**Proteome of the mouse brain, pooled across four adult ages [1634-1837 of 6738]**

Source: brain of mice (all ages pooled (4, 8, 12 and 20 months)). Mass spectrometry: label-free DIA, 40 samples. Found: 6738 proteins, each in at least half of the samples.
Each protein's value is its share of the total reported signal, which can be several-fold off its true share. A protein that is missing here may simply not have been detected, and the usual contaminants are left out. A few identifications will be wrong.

Protein SGT1 homolog (Sugt1): 65 ppm; Prothymosin alpha (Ptma): 65 ppm; Pyridoxine-5'-phosphate oxidase (Pnpo): 65 ppm; AMP deaminase 2 (Ampd2): 65 ppm; Ketosamine-3-kinase (Fn3krp): 65 ppm; Translin (Tsn): 65 ppm; THO complex subunit 4 (Alyref): 65 ppm; Gamma-glutamylcyclotransferase (Ggct): 65 ppm; Beta-arrestin-1 (Arrb1): 65 ppm.
Adenylate kinase isoenzyme 5 (Ak5): 65 ppm; Neurexin-1 (Nrxn1): 65 ppm; Proenkephalin-A (Penk): 65 ppm; Adenylosuccinate lyase (Adsl): 65 ppm; Cadherin-2 (Cdh2): 65 ppm; Serine/threonine-protein phosphatase 2A 56 kDa regulatory subunit gamma isoform (Ppp2r5c): 65 ppm; RNA-binding protein 14 (Rbm14): 64 ppm; Hydroxymethylglutaryl-CoA lyase, mitochondrial (Hmgcl): 64 ppm; RasGAP-activating-like protein 1 (Rasal1): 64 ppm.
ADP-ribosylation factor-like protein 6-interacting protein 1 (Arl6ip1): 64 ppm; Kelch repeat and BTB domain-containing protein 2 (Kbtbd2): 64 ppm; Leucine-rich PPR motif-containing protein, mitochondrial (Lrpprc): 64 ppm; Sphingosine 1-phosphate receptor 1 (S1pr1): 64 ppm; UBX domain-containing protein 6 (Ubxn6): 64 ppm; SH3 and multiple ankyrin repeat domains protein 3 (Shank3): 64 ppm; Calumenin (Calu): 64 ppm; Delta-aminolevulinic acid dehydratase (Alad): 64 ppm; MAP6 domain-containing protein 1 (Map6d1): 64 ppm.
26S proteasome non-ATPase regulatory subunit 12 (Psmd12): 64 ppm; EH domain-containing protein 1 (Ehd1): 64 ppm; Serine/threonine-protein kinase B-raf (Braf): 64 ppm; MAP kinase-activating death domain protein (Madd): 64 ppm; Geranylgeranyl transferase type-2 subunit alpha (Rabggta): 64 ppm; Membrane-associated progesterone receptor component 2 (Pgrmc2): 64 ppm; Actin nucleation-promoting factor WASL (Wasl): 64 ppm; 26S proteasome non-ATPase regulatory subunit 4 (Psmd4): 64 ppm; Growth arrest-specific protein 7 (Gas7): 64 ppm.
Long-chain fatty acid transport protein 1 (Slc27a1): 64 ppm; Mitochondrial import receptor subunit TOM40 homolog (Tomm40): 63 ppm; C-type lectin domain family 2 member L (Clec2l): 63 ppm; Programmed cell death 6-interacting protein (Pdcd6ip): 63 ppm; Methanethiol oxidase (Selenbp1): 63 ppm; Citramalyl-CoA lyase, mitochondrial (Clybl): 63 ppm; Cytoplasmic dynein 1 intermediate chain 2 (Dync1i2): 63 ppm; General vesicular transport factor p115 (Uso1): 63 ppm; Cystine/glutamate transporter (Slc7a11): 63 ppm.
Biliverdin reductase A (Blvra): 63 ppm; WD repeat-containing protein 13 (Wdr13): 63 ppm; Hyaluronan and proteoglycan link protein 4 (Hapln4): 63 ppm; E3 ubiquitin-protein ligase RBX1 (Rbx1): 63 ppm; Sodium-dependent proline transporter (Slc6a7): 63 ppm; Outer mitochondrial transmembrane helix translocase (Atad1): 62 ppm; Charged multivesicular body protein 2a (Chmp2a): 62 ppm; NCK-interacting protein with SH3 domain (Nckipsd): 62 ppm; PI-PLC X domain-containing protein 3 (Plcxd3): 62 ppm.
Ribosome-binding protein 1 (Rrbp1): 62 ppm; Gamma-aminobutyric acid receptor subunit gamma-2 (Gabrg2): 62 ppm; Mitogen-activated protein kinase 9 (Mapk9): 62 ppm; TBC1 domain family member 24 (Tbc1d24): 62 ppm; Carbonyl reductase [NADPH] 3 (Cbr3): 62 ppm; Chromobox protein homolog 5 (Cbx5): 62 ppm; Methylmalonyl-CoA mutase, mitochondrial (Mmut): 62 ppm; Programmed cell death protein 10 (Pdcd10): 62 ppm; Malignant T-cell-amplified sequence 1 (Mcts1): 62 ppm.
Serine/threonine-protein kinase MRCK beta (Cdc42bpb): 62 ppm; Transmembrane emp24 domain-containing protein 2 (Tmed2): 61 ppm; UDP-glucose:glycoprotein glucosyltransferase 1 (Uggt1): 61 ppm; Mitochondrial adenyl nucleotide antiporter SLC25A25 (Slc25a25): 61 ppm; AHNAK nucleoprotein 2 (Ahnak2): 61 ppm; Glypican-1 (Gpc1): 61 ppm; RNA-binding protein Nova-2 (Nova2): 61 ppm; ADP-ribosylation factor-like protein 3 (Arl3): 61 ppm; Diacylglycerol kinase epsilon (Dgke): 61 ppm.
Cullin-3 (Cul3): 61 ppm; Adipocyte plasma membrane-associated protein (Apmap): 61 ppm; Probable ATP-dependent RNA helicase DDX6 (Ddx6): 61 ppm; Proteasome activator complex subunit 1 (Psme1): 61 ppm; Migration and invasion enhancer 1 (Mien1): 61 ppm; Caprin-1 (Caprin1): 61 ppm; 14 kDa phosphohistidine phosphatase (Phpt1): 61 ppm; Guanylate kinase (Guk1): 61 ppm; Contactin-4 (Cntn4): 61 ppm.
Cation-dependent mannose-6-phosphate receptor (M6pr): 61 ppm; Prefoldin subunit 3 (Vbp1): 61 ppm; Sorting nexin-1 (Snx1): 60 ppm; 28 kDa heat- and acid-stable phosphoprotein (Pdap1): 60 ppm; Exportin-7 (Xpo7): 60 ppm; GRIP1-associated protein 1 (Gripap1): 60 ppm; Coiled-coil-helix-coiled-coil-helix domain-containing protein 2 (Chchd2): 60 ppm; Iron-sulfur cluster assembly enzyme ISCU (Iscu): 60 ppm; Arpin (Arpin): 60 ppm.
Protein SCAI (Scai): 60 ppm; Methionine adenosyltransferase 2 subunit beta (Mat2b): 60 ppm; AHNAK nucleoprotein (desmoyokin) (Ahnak): 60 ppm; Tripeptidyl-peptidase 2 (Tpp2): 60 ppm; Heat shock protein 75 kDa, mitochondrial (Trap1): 60 ppm; Guanylate cyclase soluble subunit beta-1 (Gucy1b1): 60 ppm; Phospholipid transfer protein C2CD2L (C2cd2l): 60 ppm; Nucleolysin TIAR (Tial1): 60 ppm; Aldo-keto reductase family 1, member B10 (aldose reductase) (Akr1b10): 60 ppm.
Coatomer subunit alpha (Copa): 60 ppm; Methylcrotonoyl-CoA carboxylase subunit alpha, mitochondrial (Mccc1): 60 ppm; Small glutamine-rich tetratricopeptide repeat-containing protein beta (Sgtb): 60 ppm; ATP-dependent (S)-NAD(P)H-hydrate dehydratase (Naxd): 60 ppm; Sorbitol dehydrogenase (Sord): 60 ppm; Secretory carrier-associated membrane protein 3 (Scamp3): 59 ppm; 26S proteasome non-ATPase regulatory subunit 9 (Psmd9): 59 ppm; rRNA 2'-O-methyltransferase fibrillarin (Fbl): 59 ppm; Interleukin enhancer-binding factor 3 (Ilf3): 59 ppm.
Glycogen debrancher (Agl): 59 ppm; COP9 signalosome complex subunit 3 (Cops3): 59 ppm; Endophilin-A2 (Sh3gl1): 59 ppm; Ubiquitin recognition factor in ER-associated degradation protein 1 (Ufd1): 59 ppm; Hyccin 2 (Hycc2): 59 ppm; Ethylmalonyl-CoA decarboxylase (Echdc1): 59 ppm; Trafficking protein particle complex subunit 5 (Trappc5): 59 ppm; Neurogranin (Nrgn): 59 ppm; RNA binding motif protein, X-linked-like-1 (Rbmxl1): 59 ppm.
Isochorismatase domain-containing protein 1 (Isoc1): 59 ppm; Beta-adrenergic receptor kinase 1 (Grk2): 59 ppm; Cold shock domain-containing protein E1 (Csde1): 59 ppm; Splicing factor U2AF 35 kDa subunit (U2af1): 59 ppm; Stromal membrane-associated protein 2 (Smap2): 59 ppm; Voltage-gated potassium channel KCNC3 (Kcnc3): 59 ppm; Ubiquinone biosynthesis protein COQ9, mitochondrial (Coq9): 59 ppm; Plexin-A4 (Plxna4): 58 ppm; Seizure 6-like protein 2 (Sez6l2): 58 ppm.
Metabotropic glutamate receptor 5 (Grm5): 58 ppm; Voltage-dependent L-type calcium channel subunit beta-4 (Cacnb4): 58 ppm; DOMON domain-containing protein FRRS1L (Frrs1l): 58 ppm; Neuritin (Nrn1): 58 ppm; Phosphomannomutase 1 (Pmm1): 58 ppm; (E3-independent) E2 ubiquitin-conjugating enzyme UBE2O (Ube2o): 58 ppm; Dipeptidyl peptidase 3 (Dpp3): 58 ppm; Xaa-Pro aminopeptidase 1 (Xpnpep1): 58 ppm; Cell cycle and apoptosis regulator protein 2 (Ccar2): 58 ppm.
Pleiotrophin (Ptn): 58 ppm; Maleylacetoacetate isomerase (Gstz1): 58 ppm; Protein transport protein Sec31A (Sec31a): 58 ppm; Protein canopy homolog 2 (Cnpy2): 58 ppm; Regulator of microtubule dynamics protein 3 (Rmdn3): 58 ppm; Adenylate kinase 2, mitochondrial (Ak2): 58 ppm; Calcyclin-binding protein (Cacybp): 58 ppm; Prostaglandin reductase 2 (Ptgr2): 58 ppm; Purine nucleoside phosphorylase (Pnp): 58 ppm.
Syntaxin-binding protein 6 (Stxbp6): 58 ppm; Serine/arginine-rich splicing factor 10 (Srsf10): 58 ppm; Eukaryotic translation initiation factor 3 subunit B (Eif3b): 58 ppm; cAMP and cAMP-inhibited cGMP 3',5'-cyclic phosphodiesterase 10A (Pde10a): 58 ppm; Receptor-type tyrosine-protein phosphatase S (Ptprs): 58 ppm; RuvB-like 2 (Ruvbl2): 58 ppm; Ankyrin-3 (Ank3): 57 ppm; Dual specificity mitogen-activated protein kinase kinase 6 (Map2k6): 57 ppm; Histone-lysine N-methyltransferase SETD7 (Setd7): 57 ppm.
Glutathione hydrolase 7 (Ggt7): 57 ppm; Spectrin beta chain (Sptbn4): 57 ppm; Lipoamide acyltransferase component of branched-chain alpha-keto acid dehydrogenase complex, mitochondrial (Dbt): 57 ppm; Sorbin and SH3 domain-containing protein 2 (Sorbs2): 57 ppm; KH domain-containing, RNA-binding, signal transduction-associated protein 3 (Khdrbs3): 57 ppm; 2-aminoethanethiol dioxygenase (Ado): 57 ppm; Interleukin enhancer-binding factor 2 (Ilf2): 57 ppm; Glutathione synthetase (Gss): 57 ppm; Protein FAM136A (Fam136a): 57 ppm.
Dystrobrevin alpha (Dtna): 57 ppm; Serine/threonine-protein kinase MARK1 (Mark1): 57 ppm; Microtubule-associated serine/threonine-protein kinase 1 (Mast1): 57 ppm; A-kinase anchor protein 7 isoform alpha (Akap7): 57 ppm; UPF0696 protein C11orf68 homolog (Bles03): 57 ppm; Thioredoxin, mitochondrial (Txn2): 57 ppm; Histone deacetylase 11 (Hdac11): 57 ppm; Histone deacetylase complex subunit SAP18 (Sap18): 57 ppm; E3 ubiquitin-protein ligase NEDD4 (Nedd4): 57 ppm.
BTB/POZ domain-containing protein 17 (Btbd17): 57 ppm; Protein disulfide isomerase Creld1 (Creld1): 56 ppm; Atlastin-2 (Atl2): 56 ppm; SAP domain-containing ribonucleoprotein (Sarnp): 56 ppm; Farnesyl pyrophosphate synthase (Fdps): 56 ppm; Adhesion G protein-coupled receptor L1 (Adgrl1): 56 ppm; LYR motif-containing protein 4 (Lyrm4): 56 ppm; Cysteine desulfurase (Nfs1): 56 ppm; Costars family protein ABRACL (Abracl): 56 ppm.
Phosphatidylinositol-binding clathrin assembly protein (Picalm): 56 ppm; NEDD8-activating enzyme E1 regulatory subunit (Nae1): 56 ppm; GrpE protein homolog 1, mitochondrial (Grpel1): 56 ppm; Phosphatidylserine lipase ABHD16A (Abhd16a): 56 ppm; Surfeit locus protein 4 (Surf4): 56 ppm; 3-mercaptopyruvate sulfurtransferase (Mpst): 56 ppm; ADP-ribosylhydrolase ARH1 (Adprh): 56 ppm; Cytoplasmic phosphatidylinositol transfer protein 1 (Pitpnc1): 56 ppm; Cholecystokinin (Cck): 56 ppm.
OCIA domain-containing protein 2 (Ociad2): 56 ppm; PITH domain-containing protein 1 (Pithd1): 56 ppm; Syntaphilin (Snph): 56 ppm; U6 snRNA-associated Sm-like protein LSm7 (Lsm7): 55 ppm; SUMO-conjugating enzyme UBC9 (Ube2i): 55 ppm; Glutamate receptor ionotropic, NMDA 2B (Grin2b): 55 ppm; Centriole, cilia and spindle-associated protein (Ccsap): 55 ppm; Radixin (Rdx): 55 ppm; Transcription intermediary factor 1-beta (Trim28): 55 ppm.
Eukaryotic peptide chain release factor GTP-binding subunit ERF3A (Gspt1): 55 ppm; Voltage-gated potassium channel KCNC1 (Kcnc1): 55 ppm; Ephexin-1 (Ngef): 55 ppm; Tripartite motif-containing protein 3 (Trim3): 55 ppm; Solute carrier family 7 member 14 (Slc7a14): 55 ppm; RNA-binding protein 39 (Rbm39): 55 ppm.